Title: Sulfite reductase (NADPH) subunit beta (ECM17), Candida albicans

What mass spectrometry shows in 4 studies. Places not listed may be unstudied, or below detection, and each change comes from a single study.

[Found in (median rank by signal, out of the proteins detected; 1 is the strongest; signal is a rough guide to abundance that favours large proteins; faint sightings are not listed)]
• cultured cells: #360 of 3600 (3 studies, 190 to 740)
• bone marrow-derived macrophages (Mus musculus with Candida albicans): #4100 of 9300 (1 study)

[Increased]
• 60 min copper stress vs before copper, wild type [Candida albicans cells]: 1.6x (n=2)

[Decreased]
• YNB-NAG vs YNB minimal medium [Candida albicans SC5314 cells]: 1.5x (n=4)
• Lee medium vs YNB minimal medium [Candida albicans SC5314 cells]: 2.1x (n=4)